Macaca mulatta NAAA – N-acylethanolamine-hydrolyzing acid amidase

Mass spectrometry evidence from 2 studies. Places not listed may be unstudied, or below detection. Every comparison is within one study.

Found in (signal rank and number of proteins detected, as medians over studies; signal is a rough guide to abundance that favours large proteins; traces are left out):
hypothalamus	#620 of 6100 (1 study)
adrenal gland	#740 of 7100 (1 study)
spleen	#820 of 6400 (1 study)
cecum	#1100 of 6500 (1 study)
lung	#1500 of 6200 (1 study)
seminal plasma	#790 of 1600 (1 study)
duodenum	#1500 of 5900 (1 study)
ileocecum	#1500 of 5300 (1 study)
liver	#1400 of 4900 (1 study)
stomach	#1800 of 6600 (1 study)
skin of back	#1700 of 5300 (1 study)
thymus	#1900 of 6800 (1 study)
pituitary gland	#2100 of 7200 (1 study)
pancreas	#2000 of 5300 (1 study)
carotid artery	#2000 of 4500 (1 study)
kidney	#2500 of 5900 (1 study)
femoral vein	#2000 of 3300 (1 study)
aortic arch	#2500 of 4800 (1 study)
thyroid gland	#3100 of 5000 (1 study)
uterus	#3300 of 4800 (1 study)